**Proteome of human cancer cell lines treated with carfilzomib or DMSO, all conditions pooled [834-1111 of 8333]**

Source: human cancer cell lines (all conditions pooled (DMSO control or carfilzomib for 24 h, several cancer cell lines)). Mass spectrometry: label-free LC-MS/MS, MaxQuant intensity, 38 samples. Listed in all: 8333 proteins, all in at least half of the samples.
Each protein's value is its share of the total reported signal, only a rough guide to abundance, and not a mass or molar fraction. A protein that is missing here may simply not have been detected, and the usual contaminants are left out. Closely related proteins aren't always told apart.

834. eIF5-mimic protein 1 (BZW2): 0.023%
835. Myeloid-derived growth factor (MYDGF): 0.023%
836. Malectin (MLEC): 0.023%
837. Hydroxyacyl-coenzyme A dehydrogenase, mitochondrial (HADH): 0.023%
838. Spliceosome associated factor 3, U4/U6 recycling protein (SART3): 0.023%
839. Protein PRRC2C (PRRC2C): 0.023%
840. BOS complex subunit NCLN (NCLN): 0.023%
841. Large ribosomal subunit protein eL38 (RPL38): 0.023%
842. Exportin-7 (XPO7): 0.023%
843. Acetyl-CoA carboxylase 1 (ACACA): 0.023%
844. ATP-dependent RNA helicase DDX39A (DDX39A): 0.023%
845. Platelet-activating factor acetylhydrolase IB subunit beta (PAFAH1B1): 0.023%
846. Acidic leucine-rich nuclear phosphoprotein 32 family member B (ANP32B): 0.023%
847. Succinyl-CoA:3-ketoacid coenzyme A transferase 1, mitochondrial (OXCT1): 0.023%
848. Glycerol-3-phosphate dehydrogenase, mitochondrial (GPD2): 0.023%
849. Protein transport protein Sec31A (SEC31A): 0.023%
850. Transmembrane protein 43 (TMEM43): 0.023%
851. Probable ATP-dependent RNA helicase DDX23 (DDX23): 0.023%
852. Isocitrate dehydrogenase [NAD] subunit alpha, mitochondrial (IDH3A): 0.023%
853. CCR4-NOT transcription complex subunit 1 (CNOT1): 0.022%
854. Mitochondrial import receptor subunit TOM70 (TOMM70): 0.022%
855. WD repeat-containing protein 36 (WDR36): 0.022%
856. RNA-binding protein EWS (EWSR1): 0.022%
857. CCAAT/enhancer-binding protein zeta (CEBPZ): 0.022%
858. Plastin-3 (PLS3): 0.022%
859. AP-2 complex subunit alpha-1 (AP2A1): 0.022%
860. Golgi apparatus protein 1 (GLG1): 0.022%
861. Eukaryotic translation initiation factor 3 subunit H (EIF3H): 0.022%
862. DnaJ homolog subfamily A member 1 (DNAJA1): 0.022%
863. Small subunit processome component 20 homolog (UTP20): 0.022%
864. Small ribosomal subunit protein eS21 (RPS21): 0.022%
865. Mitochondrial-processing peptidase subunit alpha (PMPCA): 0.022%
866. Importin subunit alpha-3 (KPNA4): 0.022%
867. DnaJ homolog subfamily B member 1 (DNAJB1): 0.022%
868. E3 ubiquitin/ISG15 ligase TRIM25 (TRIM25): 0.022%
869. Cullin-4B (CUL4B): 0.022%
870. ATP synthase F(0) complex subunit e, mitochondrial (ATP5ME): 0.022%
871. RNA transcription, translation and transport factor protein (RTRAF): 0.022%
872. Ubiquitin thioesterase OTUB1 (OTUB1): 0.022%
873. Proteasome subunit beta type-3 (PSMB3): 0.022%
874. Guanine nucleotide-binding protein-like 3 (GNL3): 0.022%
875. Eukaryotic translation elongation factor 1 epsilon-1 (EEF1E1): 0.022%
876. La-related protein 1 (LARP1): 0.022%
877. MMS19 nucleotide excision repair protein homolog (MMS19): 0.022%
878. U2 small nuclear ribonucleoprotein A' (SNRPA1): 0.022%
879. Protein S100-A10 (S100A10): 0.022%
880. ATP-dependent RNA helicase DDX19A (DDX19A): 0.022%
881. Fatty acid CoA ligase Acsl3 (ACSL3): 0.022%
882. Ubiquilin-1 (UBQLN1): 0.022%
883. Complex I assembly factor ACAD9, mitochondrial (ACAD9): 0.022%
884. Coactosin-like protein (COTL1): 0.022%
885. DNA mismatch repair protein Msh6 (MSH6): 0.022%
886. Golgin subfamily B member 1 (GOLGB1): 0.022%
887. Cleavage and polyadenylation specificity factor subunit 5 (NUDT21): 0.022%
888. E3 UFM1-protein ligase 1 (UFL1): 0.022%
889. Signal peptidase complex catalytic subunit SEC11A (SEC11A): 0.022%
890. Rab GDP dissociation inhibitor alpha (GDI1): 0.022%
891. Importin-9 (IPO9): 0.022%
892. Proteolipid protein 2 (PLP2): 0.022%
893. Nuclear pore complex protein Nup160 (NUP160): 0.021%
894. Phosphoglucomutase-1 (PGM1): 0.021%
895. Myosin-14 (MYH14): 0.021%
896. Endothelial differentiation-related factor 1 (EDF1): 0.021%
897. Succinate--CoA ligase [GDP-forming] subunit beta, mitochondrial (SUCLG2): 0.021%
898. Histone deacetylase 1 (HDAC1): 0.021%
899. Chromobox protein homolog 3 (CBX3): 0.021%
900. Host cell factor 1 (HCFC1): 0.021%
901. Synaptogyrin-2 (SYNGR2): 0.021%
902. Branched-chain-amino-acid aminotransferase, mitochondrial (BCAT2): 0.021%
903. Cell division cycle 5-like protein (CDC5L): 0.021%
904. Fructose-bisphosphate aldolase C (ALDOC): 0.021%
905. Pescadillo homolog (PES1): 0.021%
906. Probable ATP-dependent RNA helicase DDX27 (DDX27): 0.021%
907. Elongin-C (ELOC): 0.021%
908. Ribosome biogenesis protein WDR12 (WDR12): 0.021%
909. Signal transducer and activator of transcription 1-alpha/beta (STAT1): 0.021%
910. Leucine-rich repeat-containing protein 47 (LRRC47): 0.021%
911. Eukaryotic translation initiation factor 3 subunit J (EIF3J): 0.021%
912. Eukaryotic translation initiation factor 3 subunit K (EIF3K): 0.021%
913. SWI/SNF-related matrix-associated actin-dependent regulator of chromatin subfamily A member 1 (SMARCA1): 0.021%
914. NADH dehydrogenase [ubiquinone] 1 alpha subcomplex subunit 9, mitochondrial (NDUFA9): 0.021%
915. Casein kinase II subunit alpha (CSNK2A1/CSNK2A3): 0.021%
916. Cystatin-B (CSTB): 0.021%
917. Translocator protein (TSPO): 0.021%
918. Rotatin (RTTN): 0.021%
919. Mitochondrial-processing peptidase subunit beta (PMPCB): 0.021%
920. NAD(P)H dehydrogenase [quinone] 1 (NQO1): 0.021%
921. WD repeat-containing protein 3 (WDR3): 0.021%
922. Beta-hexosaminidase subunit beta (HEXB): 0.021%
923. Isocitrate dehydrogenase [NAD] subunit beta, mitochondrial (IDH3B): 0.021%
924. pre-rRNA 2'-O-ribose RNA methyltransferase FTSJ3 (FTSJ3): 0.021%
925. Protein transport protein Sec23B (SEC23B): 0.021%
926. Ubiquitin-like FUBI-ribosomal protein eS30 fusion protein (FAU): 0.021%
927. Ubiquitin-conjugating enzyme E2 variant 1 (UBE2V1): 0.02%
928. Cullin-5 (CUL5): 0.02%
929. Long-chain-fatty-acid--CoA ligase 4 (ACSL4): 0.02%
930. Acidic leucine-rich nuclear phosphoprotein 32 family member E (ANP32E): 0.02%
931. Thioredoxin domain-containing protein 12 (TXNDC12): 0.02%
932. Delta(14)-sterol reductase LBR (LBR): 0.02%
933. RNA-binding protein 25 (RBM25): 0.02%
934. Transcription elongation factor SPT5 (SUPT5H): 0.02%
935. Tyrosine-protein kinase BAZ1B (BAZ1B): 0.02%
936. Large ribosomal subunit protein eL43 (RPL37A): 0.02%
937. Twinfilin-1 (TWF1): 0.02%
938. UTP--glucose-1-phosphate uridylyltransferase (UGP2): 0.02%
939. Splicing factor 1 (SF1): 0.02%
940. Sorting and assembly machinery component 50 homolog (SAMM50): 0.02%
941. 3-beta-hydroxysteroid-Delta(8),Delta(7)-isomerase (EBP): 0.02%
942. Periodic tryptophan protein 2 homolog (PWP2): 0.02%
943. SUMO-activating enzyme subunit 2 (UBA2): 0.02%
944. Transcription factor BTF3 (BTF3): 0.02%
945. Glutathione reductase, mitochondrial (GSR): 0.02%
946. 4-trimethylaminobutyraldehyde dehydrogenase (ALDH9A1): 0.02%
947. Ribosome production factor 2 homolog (RPF2): 0.02%
948. Exportin-T (XPOT): 0.02%
949. CD44 antigen (CD44): 0.02%, seen in 35 of 38
950. Elongation factor Ts, mitochondrial (TSFM): 0.02%
951. Acylglycerol kinase, mitochondrial (AGK): 0.02%
952. CYFIP-related Rac1 interactor B (CYRIB): 0.02%
953. Glycylpeptide N-tetradecanoyltransferase 1 (NMT1): 0.02%
954. Putative lipid scramblase CLPTM1 (CLPTM1): 0.02%
955. Nucleolar complex protein 2 homolog (NOC2L): 0.02%
956. AP-3 complex subunit beta-1 (AP3B1): 0.02%
957. Macrophage migration inhibitory factor (MIF): 0.02%
958. Ras GTPase-activating protein-binding protein 2 (G3BP2): 0.02%
959. Leucine-rich repeat flightless-interacting protein 1 (LRRFIP1): 0.02%
960. Small COPII coat GTPase SAR1A (SAR1A): 0.02%
961. Enhancer of mRNA-decapping protein 4 (EDC4): 0.02%
962. Nucleoside diphosphate kinase A (NME1): 0.02%
963. N-acetylneuraminate-9-phosphate synthase (NANS): 0.02%
964. Transcription elongation regulator 1 (TCERG1): 0.02%
965. Perilipin-3 (PLIN3): 0.019%
966. Protein SON (SON): 0.019%
967. Medium-chain specific acyl-CoA dehydrogenase, mitochondrial (ACADM): 0.019%
968. Destrin (DSTN): 0.019%
969. Cytochrome b-c1 complex subunit Rieske, mitochondrial (UQCRFS1/UQCRFS1P1): 0.019%
970. WD repeat-containing protein 43 (WDR43): 0.019%
971. Receptor expression-enhancing protein 5 (REEP5): 0.019%
972. Mitochondrial 2-oxoglutarate/malate carrier protein (SLC25A11): 0.019%
973. Sodium/potassium-transporting ATPase subunit beta-3 (ATP1B3): 0.019%
974. Procollagen galactosyltransferase 1 (COLGALT1): 0.019%
975. Nuclear pore complex protein Nup107 (NUP107): 0.019%
976. Annexin A4 (ANXA4): 0.019%
977. Small nuclear ribonucleoprotein F (SNRPF): 0.019%
978. m7GpppX diphosphatase (DCPS): 0.019%
979. Quinone oxidoreductase (CRYZ): 0.019%
980. Reticulocalbin-1 (RCN1): 0.019%
981. Clathrin interactor 1 (CLINT1): 0.019%
982. DDRGK domain-containing protein 1 (DDRGK1): 0.019%
983. Developmentally-regulated GTP-binding protein 1 (DRG1): 0.019%
984. Midasin (MDN1): 0.019%
985. ATP-dependent Clp protease proteolytic subunit, mitochondrial (CLPP): 0.019%
986. Cullin-1 (CUL1): 0.019%
987. Presequence protease, mitochondrial (PITRM1): 0.019%
988. Aspartate--tRNA ligase, mitochondrial (DARS2): 0.019%
989. Flavin reductase (NADPH) (BLVRB): 0.019%
990. Sterol-4-alpha-carboxylate 3-dehydrogenase, decarboxylating (NSDHL): 0.019%
991. Ribosomal protein eS27-like (RPS27L): 0.019%
992. Rho guanine nucleotide exchange factor 2 (ARHGEF2): 0.019%
993. Eukaryotic translation initiation factor 2A (EIF2A): 0.019%
994. Histone H1.10 (H1-10): 0.019%
995. Cysteine--tRNA ligase, cytoplasmic (CARS1): 0.019%
996. ATPase GET3 (GET3): 0.019%
997. Protein flightless-1 homolog (FLII): 0.019%
998. Amidophosphoribosyltransferase (PPAT): 0.019%
999. GrpE protein homolog 1, mitochondrial (GRPEL1): 0.019%
1000. Pre-mRNA-processing factor 40 homolog A (PRPF40A): 0.019%
1001. CAP-Gly domain-containing linker protein 1 (CLIP1): 0.019%
1002. Golgi-specific brefeldin A-resistance guanine nucleotide exchange factor 1 (GBF1): 0.019%
1003. Derlin-1 (DERL1): 0.019%
1004. Serine/threonine-protein phosphatase 2A 55 kDa regulatory subunit B alpha isoform (PPP2R2A): 0.019%
1005. Insulin-degrading enzyme (IDE): 0.018%
1006. Tricarboxylate transport protein, mitochondrial (SLC25A1): 0.018%
1007. Dynactin subunit 2 (DCTN2): 0.018%
1008. Isocitrate dehydrogenase [NADP] cytoplasmic (IDH1): 0.018%
1009. DNA-directed RNA polymerase II subunit RPB2 (POLR2B): 0.018%
1010. Acyl-coenzyme A thioesterase 9, mitochondrial (ACOT9): 0.018%
1011. Mitogen-activated protein kinase 1 (MAPK1): 0.018%
1012. Eukaryotic translation initiation factor 4E (EIF4E): 0.018%
1013. Coronin-1B (CORO1B): 0.018%
1014. Eukaryotic translation initiation factor 4B (EIF4B): 0.018%
1015. Cytochrome c oxidase subunit 5A, mitochondrial (COX5A): 0.018%
1016. tRNA methyltransferase 10 homolog C (TRMT10C): 0.018%
1017. cAMP-dependent protein kinase type II-alpha regulatory subunit (PRKAR2A): 0.018%
1018. Targeting protein for Xklp2 (TPX2): 0.018%
1019. DNA-directed RNA polymerase II subunit RPB1 (POLR2A): 0.018%
1020. Protein phosphatase 1G (PPM1G): 0.018%
1021. Protein FAM162A (FAM162A): 0.018%
1022. Protein transport protein Sec61 subunit beta (SEC61B): 0.018%
1023. Cytoplasmic FMR1-interacting protein 2 (CYFIP2): 0.018%
1024. Catechol O-methyltransferase (COMT): 0.018%
1025. Tubulin alpha-1C chain (TUBA1C): 0.018%
1026. U5 small nuclear ribonucleoprotein 40 kDa protein (SNRNP40): 0.018%
1027. A0A096LPI6: 0.018%
1028. Echinoderm microtubule-associated protein-like 4 (EML4): 0.018%
1029. Protein transport protein Sec24C (SEC24C): 0.018%
1030. Cytoplasmic dynein 1 light intermediate chain 1 (DYNC1LI1): 0.018%
1031. Nuclear protein localization protein 4 homolog (NPLOC4): 0.018%
1032. Succinate--CoA ligase [ADP/GDP-forming] subunit alpha, mitochondrial (SUCLG1): 0.018%
1033. Aldehyde dehydrogenase X, mitochondrial (ALDH1B1): 0.018%
1034. Aldo-keto reductase family 1 member A1 (AKR1A1): 0.018%
1035. NHP2-like protein 1 (SNU13): 0.018%
1036. THO complex subunit 2 (THOC2): 0.018%
1037. Band 4.1-like protein 2 (EPB41L2): 0.018%
1038. Metastasis-associated protein MTA2 (MTA2): 0.018%
1039. Protein S100-A4 (S100A4): 0.018%, seen in 37 of 38
1040. Transcription elongation factor SPT6 (SUPT6H): 0.018%
1041. Protein unc-45 homolog A (UNC45A): 0.018%
1042. 28 kDa heat- and acid-stable phosphoprotein (PDAP1): 0.018%
1043. Nck-associated protein 1 (NCKAP1): 0.018%
1044. UMP-CMP kinase (CMPK1): 0.018%
1045. Protein AHNAK2 (AHNAK2): 0.018%
1046. Ubiquitin-conjugating enzyme E2 D3 (UBE2D3/UBE2D2): 0.018%
1047. Vesicle-associated membrane protein-associated protein B/C (VAPB): 0.018%
1048. Cell growth-regulating nucleolar protein (LYAR): 0.018%
1049. Annexin A7 (ANXA7): 0.018%
1050. Guanine nucleotide-binding protein G(s) subunit alpha isoforms short (GNAS): 0.018%
1051. Alpha-centractin (ACTR1A): 0.018%
1052. Monofunctional C1-tetrahydrofolate synthase, mitochondrial (MTHFD1L): 0.018%
1053. Clathrin light chain B (CLTB): 0.018%
1054. Drebrin (DBN1): 0.017%, seen in 36 of 38
1055. AP-1 complex subunit mu-1 (AP1M1): 0.017%
1056. NADH dehydrogenase [ubiquinone] flavoprotein 1, mitochondrial (NDUFV1): 0.017%
1057. Nuclear pore complex protein Nup214 (NUP214): 0.017%
1058. SWI/SNF complex subunit SMARCC2 (SMARCC2): 0.017%
1059. Endoplasmic reticulum aminopeptidase 1 (ERAP1): 0.017%
1060. AP-3 complex subunit delta-1 (AP3D1): 0.017%
1061. COP9 signalosome complex subunit 1 (GPS1): 0.017%
1062. E3 ubiquitin-protein ligase RNF213 (RNF213): 0.017%
1063. Galectin-3 (LGALS3): 0.017%
1064. Mitochondrial import receptor subunit TOM40 homolog (TOMM40): 0.017%
1065. Endoplasmic reticulum transmembrane helix translocase (ATP13A1): 0.017%
1066. Clathrin light chain A (CLTA): 0.017%
1067. DnaJ homolog subfamily C member 8 (DNAJC8): 0.017%
1068. Mesencephalic astrocyte-derived neurotrophic factor (MANF): 0.017%
1069. Mediator of DNA damage checkpoint protein 1 (MDC1): 0.017%
1070. E3 ubiquitin-protein ligase TRIP12 (TRIP12): 0.017%
1071. Ribosome quality control complex subunit NEMF (NEMF): 0.017%
1072. Enoyl-CoA delta isomerase 1, mitochondrial (ECI1): 0.017%
1073. U3 small nucleolar RNA-interacting protein 2 (RRP9): 0.017%
1074. Transducin beta-like protein 2 (TBL2): 0.017%
1075. Anterior gradient protein 2 homolog (AGR2): 0.017%, seen in 37 of 38
1076. 26S proteasome non-ATPase regulatory subunit 14 (PSMD14): 0.017%
1077. PC4 and SFRS1-interacting protein (PSIP1): 0.017%
1078. Transmembrane emp24 domain-containing protein 7 (TMED7/TICAM2): 0.017%
1079. Dynactin subunit 1 (DCTN1): 0.017%
1080. C-terminal-binding protein 1 (CTBP1): 0.017%
1081. Serine/arginine-rich splicing factor 5 (SRSF5): 0.017%
1082. Nuclear pore complex protein Nup133 (NUP133): 0.017%
1083. DAZ-associated protein 1 (DAZAP1): 0.017%
1084. Aminoacyl tRNA synthase complex-interacting multifunctional protein 1 (AIMP1): 0.017%
1085. Inositol 1,4,5-trisphosphate-gated calcium channel ITPR3 (ITPR3): 0.017%
1086. Cleavage and polyadenylation specificity factor subunit 1 (CPSF1): 0.017%
1087. Cytochrome c1, heme protein, mitochondrial (CYC1): 0.017%
1088. Protein sel-1 homolog 1 (SEL1L): 0.016%
1089. Signal recognition particle subunit SRP54 (SRP54): 0.016%
1090. Chromobox protein homolog 5 (CBX5): 0.016%
1091. High mobility group protein HMG-I/HMG-Y (HMGA1): 0.016%
1092. Protein CDV3 homolog (CDV3): 0.016%
1093. Junction plakoglobin (JUP): 0.016%
1094. Nuclear pore complex protein Nup153 (NUP153): 0.016%
1095. Glucosamine-6-phosphate deaminase 1 (GNPDA1): 0.016%
1096. Sulfide:quinone oxidoreductase, mitochondrial (SQOR): 0.016%
1097. Cytoskeleton-associated protein 4 (CKAP4): 0.016%
1098. Nucleoporin NUP188 (NUP188): 0.016%
1099. Transmembrane protein 205 (TMEM205): 0.016%
1100. Creatine kinase B-type (CKB): 0.016%
1101. SRA stem-loop-interacting RNA-binding protein, mitochondrial (SLIRP): 0.016%
1102. Small ubiquitin-related modifier 2 (SUMO2/SUMO4): 0.016%
1103. U4/U6.U5 tri-snRNP-associated protein 1 (SART1): 0.016%
1104. A-kinase anchor protein 12 (AKAP12): 0.016%
1105. ATP-dependent RNA helicase DDX42 (DDX42): 0.016%
1106. Histone H1.0 (H1-0): 0.016%
1107. S-methyl-5'-thioadenosine phosphorylase (MTAP): 0.016%
1108. Peptidyl-prolyl cis-trans isomerase FKBP2 (FKBP2): 0.016%
1109. BolA-like protein 2 (BOLA2): 0.016%
1110. Dolichol-phosphate mannosyltransferase subunit 3 (DPM3): 0.016%
1111. Calpastatin (CAST): 0.016%